Title: Hmgn3, High mobility group nucleosome-binding domain-containing protein 3, Mus musculus

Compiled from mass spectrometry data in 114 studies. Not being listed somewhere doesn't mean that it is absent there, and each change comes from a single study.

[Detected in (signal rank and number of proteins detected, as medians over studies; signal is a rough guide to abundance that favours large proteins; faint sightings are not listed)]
- pancreatic islets  #840 of 5500 (5 studies, 510 to 2700)
- cardiac endothelial cells  #680 of 2100 (1 study)
- spinal cord stem cell cultures  #1100 of 4900 (1 study)
- retina  #1000 of 3800 (6 studies, 490 to 2000)
- flexor digitorum brevis muscle  #870 of 1700 (1 study)
- skin fibroblasts  #1600 of 5400 (1 study)
- circle of Willis  #1400 of 4000 (1 study)
- NIH-3T3 cells  #1700 of 4800 (2 studies, 1100 to 2200)
- cerebellum  #2000 of 6200 (2 studies, 1400 to 2500)
- lens  #1400 of 3100 (2 studies, 1200 to 1500)
- brain endothelial cells  #1900 of 5800 (2 studies, 1300 to 2600)
- cancer-associated fibroblasts  #1900 of 5500 (1 study)
- Y1 cells  #1600 of 3400 (1 study)
- soleus muscle  #1700 of 3400 (2 studies, 1100 to 2200)
- muscle stem cells  #2300 of 5900 (2 studies, 1300 to 3300)
- embryonic fibroblasts  #2600 of 6700 (7 studies, 840 to 5200)
- spinal cord neural stem cells  #2400 of 5400 (1 study)
- forebrain  #2800 of 7600 (1 study)
- heart left ventricle  #2200 of 4000 (2 studies, 1700 to 2800)
- cerebral cortex  #2900 of 6900 (2 studies, 2200 to 3700)
- epididymal white adipose tissue  #2500 of 4800 (1 study)
- back skin  #2200 of 3600 (1 study)
- brain  #3100 of 6700 (9 studies, middle half 2500 to 3800)
- thoracic aorta  #3400 of 7900 (1 study)
- cortical neurons  #2900 of 5800 (4 studies, 2100 to 3100)
- hippocampus  #3000 of 5800 (5 studies, 1300 to 5400)
- tenocytes  #3100 of 6200 (1 study)
- dorsal root ganglion  #3700 of 8800 (2 studies, 2800 to 4600)
- gastric epithelial cells  #2600 of 4400 (1 study)
- microglia  #3300 of 6700 (4 studies, 990 to 4800)
- B16 cells  #3100 of 5600 (1 study)
- stomach  #3800 of 8000 (2 studies, 1800 to 5800)
- Th17 cells  #3300 of 6000 (1 study)
- B cells  #3000 of 4700 (2 studies, 2100 to 3900)
- cortico-hippocampal neurons  #2800 of 4000 (1 study)
- corpus callosum  #3000 of 4500 (1 study)
- colon (Mus musculus with Citrobacter rodentium)  #3100 of 4700 (1 study)
- ovary  #4000 of 7900 (1 study)
- cortical neurons (Mus musculus with West Nile virus)  #3100 of 4800 (1 study)
- LLC cells  #3400 of 5500 (1 study)
- striatum  #4100 of 7800 (3 studies, 3000 to 4200)
- lung  #3300 of 5000 (3 studies, 1400 to 4200)
- fibroblasts  #3800 of 6400 (2 studies, 2700 to 4900)
- astrocytes  #3800 of 6200 (1 study)
- prefrontal cortex  #3900 of 6400 (1 study)
- mammary xenograft tumor (Homo sapiens with Mus musculus)  #4400 of 8100 (1 study)
- B16-F10 cells  #4300 of 7400 (1 study)
- somites  #4500 of 7800 (1 study)
- anterior presomitic mesoderm  #4600 of 7800 (1 study)
- thalamus  #4900 of 8800 (1 study)
- CD4+ T cells  #4400 of 7100 (2 studies, 4100 to 4800)
- cultured microglia  #4400 of 7000 (1 study)
- CD8+ T cells  #4800 of 7700 (1 study)
- posterior presomitic mesoderm  #4800 of 7400 (1 study)

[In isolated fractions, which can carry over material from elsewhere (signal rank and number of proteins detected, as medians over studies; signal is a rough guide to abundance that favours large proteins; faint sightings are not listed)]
- forebrain excitatory neurons, nucleus  #270 of 2100 (1 study)
- brain, pericentric heterochromatin  #660 of 2800 (1 study)
- brain microvessels, microvascular fragments  #1900 of 9100 (1 study)
- cortical neuron soma, soma  #1500 of 5800 (1 study)

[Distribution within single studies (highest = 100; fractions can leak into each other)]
- microglia 100, cultured microglia 5
- brain 100, kidney 60, liver 19
- fractions of neural stem cells: nucleus 100, whole 3, cytosol 2

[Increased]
- trametinib plus nintedanib (7 days) vs untreated — secreted proteins in concentrated culture supernatant of mouse 9091 pancreatic cancer cells — 2.8-fold (n=3)
- anti-CD40 (40 h) vs naive — B cells purified from lymph nodes of adult C57BL/6 mice — 1.7-fold (n=3)
- anti-CD40 + IL-4 (40 h) vs naive — B cells purified from lymph nodes of adult C57BL/6 mice — 3.4-fold (n=3)
- anti-IgM (40 h) vs naive — B cells purified from lymph nodes of adult C57BL/6 mice — 1.7-fold (n=3)
- anti-IgM + anti-CD40 (40 h) vs naive — B cells purified from lymph nodes of adult C57BL/6 mice — 1.7-fold (n=3); this study has 2 more such comparisons
- Clpp knockout vs control, both with non-targeting siRNA — immortalized mouse embryonic fibroblasts — quantified only in CLPP KO (n=3)
- heterozygous Chchd10 mutant knock-in vs wild type — heart tissue of mice — 2-fold (n=4)
- postnatal day 1 vs embryonic day 15.5, wild type — whole lenses of postnatal day 1 C57BL/6J mice vs whole lenses of embryonic day 15.5 C57BL/6J mice — 1.8-fold (n=3)
- pirfenidone vs vehicle in Nedd4-2 conditional knockout mice — lungs of adult mice with doxycycline-inducible Nedd4-2 deletion in lung epithelial cells and littermate controls — 1.5-fold (n=8)
- Ndufs4 knockout vs non-targeting control — allograft tumors of mouse melanoma cells grown in C57BL/6 mice — 2.3-fold (n=4)
- treated vs untreated — proximal colon of mice — 2.2-fold (n=8)
- HDAC1 knockout vs wild type, under classical Th2 polarisation — in vitro polarised CD4+ T cells from spleen and lymph nodes of mice — 1.7-fold (n=4)

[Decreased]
- LPS + IL-4 stimulation vs naive — primary B cells from mouse lymph nodes, activated in culture — 6-fold (n=3)
- activated vs naive — primary B cells from mouse lymph nodes — 6.1-fold (n=3)
- TLR9 ligand added vs none, in wild-type B cells stimulated with anti-IgM and anti-CD40 — splenic CD23+ B cells from mice, purified and stimulated in vitro — 2.2-fold (n=4)
- TLR9 ligand added vs none, in Rock1 knockout B cells stimulated with anti-IgM and anti-CD40 — splenic CD23+ B cells from mice, purified and stimulated in vitro — 2-fold (n=4)
- K6W-Ub transgenic vs wild type, at postnatal day 1 — whole lenses of postnatal day 1 C57BL/6J mice — 1.6-fold (n=3)
- postnatal day 30 vs postnatal day 1, wild type — whole lenses of postnatal day 30 C57BL/6J mice vs whole lenses of postnatal day 1 C57BL/6J mice — 1.6-fold (n=3)
- beta-cell Atg7 knockout vs littermate control — islets of Langerhans from young adult mice — 1.4-fold (n=3)
- retinoic acid (36 h) vs untreated — in vitro cultured undifferentiated spermatogonia from mouse testis — 1.3-fold (n=3)

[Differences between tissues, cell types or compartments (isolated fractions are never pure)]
- kidney vs brain — Mus musculus — 1.7-fold lower (n=2)
- kidney vs liver, ZT4 — Mus musculus nuclear extract — 12-fold higher (n=3)
- kidney vs liver, ZT7 — Mus musculus nuclear extract — 12-fold higher (n=3)
- liver vs brain — Mus musculus — 5.4-fold lower (n=2)
- nucleus vs whole cell input — mouse neural stem cells — 29-fold higher (n=4)
- nucleus vs cytosol — mouse neural stem cells — 32-fold higher (n=4)
- pDC vs cDC2 — Mus musculus — 6.2-fold higher (n=4)

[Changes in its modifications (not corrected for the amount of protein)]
- S31 phosphorylation (Q9DCB1): pilocarpine-induced status epilepticus vs mock treatment, both 4 h after, diazepam given to both — hippocampus of adult male C57BL/6N mice — 1.5-fold higher (n=4)
- S31 phosphorylation (Q9DCB1): pilocarpine-induced status epilepticus vs mock treatment, both 24 h after, diazepam given to both — hippocampus of adult male C57BL/6N mice — 1.4-fold higher (n=4)
- S6 phosphorylation (Q9DCB1): chronic insulin vs untreated, both insulin-stimulated — mouse 3T3-L1 adipocytes differentiated in culture — 5.2-fold higher (n=4)
- S78 phosphorylation (Q9DCB1): TNF vs untreated, both insulin-stimulated — mouse 3T3-L1 adipocytes differentiated in culture — 1.6-fold higher (n=4)
- S78 phosphorylation (Q9DCB1): antimycin A vs untreated, both insulin-stimulated — mouse 3T3-L1 adipocytes differentiated in culture — 1.8-fold higher (n=4)
- S93 phosphorylation (Q9DCB1): HBSS starvation (1 h) vs fed DMEM, in ULK1-re-expressing cells — ULK1/ULK2 double knockout mouse embryonic fibroblasts — 1.5-fold lower (n=5)
- S93 phosphorylation (Q9DCB1): high KCl (56 mM, 5 min) vs low KCl (5.6 mM, 5 min) — cultured hippocampal neurons from mouse embryos (DIV21) — 1.8-fold higher (n=4)
- S93 phosphorylation (Q9DCB1): pilocarpine-induced status epilepticus vs mock treatment, both 4 h after, diazepam given to both — hippocampus of adult male C57BL/6N mice — 3.7-fold higher (n=4)
- S93 phosphorylation (Q9DCB1): pilocarpine-induced status epilepticus vs mock treatment, both 24 h after, diazepam given to both — hippocampus of adult male C57BL/6N mice — 2.2-fold higher (n=4)
- S93 phosphorylation (Q9DCB1): day 3 vs day 1 after plating, wild-type Erk1 — mouse NIH3T3 cell clones stably expressing human Erk1 — 2.9-fold higher (n=3)
- T91 phosphorylation (Q9DCB1): dexamethasone vs untreated, both insulin-stimulated — mouse 3T3-L1 adipocytes differentiated in culture — 9.1-fold lower (n=4)